EMILIN3, EMILIN-3 in Homo sapiens

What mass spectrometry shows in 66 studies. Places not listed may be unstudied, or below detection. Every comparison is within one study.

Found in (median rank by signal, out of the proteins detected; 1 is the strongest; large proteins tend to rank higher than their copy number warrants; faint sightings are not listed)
NP/inner annulus fibrosus [#120 of 990 (1 study)]
inner annulus fibrosus [#130 of 970 (1 study)]
nucleus pulposus [#140 of 830 (1 study)]
outer annulus fibrosus [#200 of 1500 (1 study)]
trigeminal ganglion [#280 of 2300 (1 study)]
midbrain organoids [#950 of 6300 (1 study)]
heart [#790 of 4300 (2 studies, 600 to 980)]
right atrial appendage [#830 of 3900 (1 study)]
COR-L24 cells [#1400 of 8500 (1 study)]
lens capsule [#440 of 700 (2 studies, 290 to 580)]
sural nerve [#640 of 920 (1 study)]
articular chondrocytes [#1900 of 7200 (1 study)]
cartilage chondrocytes [#1400 of 3100 (1 study)]
decidua [#1100 of 1900 (1 study)]
medulloblastoma [#2500 of 7700 (2 studies, 2000 to 3100)]
olfactory mucosa [#1700 of 3300 (1 study)]
heart left ventricle [#2500 of 6800 (2 studies, 2200 to 2700)]
blastocyst [#2300 of 5800 (1 study)]
right atrium [#2200 of 5200 (2 studies, 2100 to 2300)]
U-87 MG cells [#2700 of 7400 (1 study)]
D283 Med cells [#3200 of 9600 (1 study)]
prostate [#2200 of 4700 (2 studies, 1700 to 2800)]
left ventricle [#2300 of 5000 (3 studies, 2000 to 2900)]
interventricular septum [#2400 of 5400 (1 study)]
adrenal gland [#2700 of 6900 (2 studies, 2100 to 3400)]
iPSC-derived retinal pigment epithelium [#2900 of 7600 (1 study)]
thoracic aorta [#2800 of 6800 (1 study)]
medulloblastoma tumor [#3200 of 8300 (1 study)]
tumor [#2800 of 6200 (1 study)]
aortic valve [#2200 of 3800 (1 study)]
cerebral organoids [#3100 of 7500 (3 studies, 2700 to 4600)]
kidney organoids [#2300 of 3800 (2 studies, 2100 to 2400)]
143B cells [#2500 of 4500 (1 study)]
SEM cells [#3400 of 8100 (1 study)]
retinal pigment epithelium [#3500 of 7100 (1 study)]
myocardium [#3300 of 6000 (1 study)]
liver [#3400 of 4900 (1 study)]
embryoid bodies [#4900 of 9000 (1 study)]
KYSE-270 cells [#4800 of 8300 (1 study)]
iPSC-derived cardiac cells [#4400 of 6800 (1 study)]
HEK293 cells [#5100 of 8700 (1 study)]
hippocampal graft (Homo sapiens with Mus musculus) [#4900 of 7600 (1 study)]
iPSC-derived cardiomyocytes [#6100 of 11000 (1 study)]
hESC-derived organoids [#4900 of 7200 (1 study)]
embryonic stem cells [#5800 of 9000 (1 study)]

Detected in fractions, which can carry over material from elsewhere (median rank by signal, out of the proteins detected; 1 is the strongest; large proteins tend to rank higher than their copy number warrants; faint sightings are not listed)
brain tumor, extracellular matrix [#46 of 340 (1 study)]
HEK293T cells, extracellular vesicles [#240 of 3400 (2 studies, 210 to 280)]
kidney organoids, extracellular matrix [#880 of 3500 (1 study)]
cerebral cortex, microvessels [#1200 of 6100 (1 study)]
HEK293T cells, REEP5-positive ER membrane vesicles [#1100 of 3700 (1 study)]
angular gyrus, sarkosyl-insoluble fraction [#1800 of 7500 (1 study)]

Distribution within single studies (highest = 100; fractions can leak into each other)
COR-L24 cells 100, KYSE-270 cells 12
fractions of HEK293T cells: REEP5-positive ER membrane vesicles 100, microsomes 20, whole 6

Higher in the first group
development group (neonates and infants) vs children and adults, in brain microvessels isolated from post-mortem human cortex: 4.9× (n=10)
day 25 vs day 0 of differentiation, in human cerebral organoids derived from stem cells: 2.7× (n=4)
day 43 vs day 0 of differentiation, in human cerebral organoids derived from stem cells: 2.2× (n=4)
embryoid body differentiation vs undifferentiated stem cells, in embryoid bodies differentiated from human H9 embryonic stem cells vs human H9 embryonic stem cells: 1.6× (n=3)
day 60 vs day 5 of maturation, cTnC D65A mutant, in human iPSC-derived cardiomyocytes: 3.7× (n=3)
Sertoli cell only syndrome vs obstructive azoospermia with normal spermatogenesis, in formalin-fixed paraffin-embedded testis biopsies from men with azoospermia: 6.1× (n=9)
reconditioning with whole blood vs decellularized, in tissue-engineered human veins: 1.3× (n=15)

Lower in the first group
high-grade (degraded) vs low-grade (intact) cartilage from the same patients, in chondrocytes freshly isolated from knee cartilage of people with osteoarthritis: 1.5× (n=68)
hypoxia (1% O2, 1 week) vs normoxia (21% O2), in human HEK293 wild-type cells: quantified only in Normoxia (n=3)
Torin2 (24 h) vs DMSO, in human HMC3 microglial cells: 2× (n=3)
day 3 of neuronal differentiation vs undifferentiated iPSCs, in human KOLF2.1J iPSCs differentiated into neurons in culture: 1.9× (n=5)
day 14 of neuronal differentiation vs undifferentiated iPSCs, in human KOLF2.1J iPSCs differentiated into neurons in culture: 1900× (n=5)
day 34 vs day 22 of differentiation, in kidney organoids differentiated from human induced pluripotent stem cells: 1.6× (n=3)
12 h after enzymatic dissociation vs undissociated monolayer, in human induced pluripotent stem cell-derived retinal pigment epithelium monolayers: 3× (n=3)
48 h after enzymatic dissociation vs undissociated monolayer, in human induced pluripotent stem cell-derived retinal pigment epithelium monolayers: 2.8× (n=3)

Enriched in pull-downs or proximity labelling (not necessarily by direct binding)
GPER1-APEX2 proximity labelling vs APEX2-NES control, in streptavidin pull-downs of biotinylated proteins from human HEK293T cells transiently expressing APEX2 fusion proteins: 42× (n=3)
GPER1-APEX2 with estradiol vs APEX2-NES control, in streptavidin pull-downs of biotinylated proteins from human HEK293T cells transiently expressing APEX2 fusion proteins: 22× (n=3)

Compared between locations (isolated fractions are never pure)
microsomes vs cell lysate, in human HEK293T cells expressing cleavable epitope-tagged REEP5: 3× higher (n=3)
subacromial bursa vs supraspinatus tendon, in Homo sapiens: 3× lower (n=7)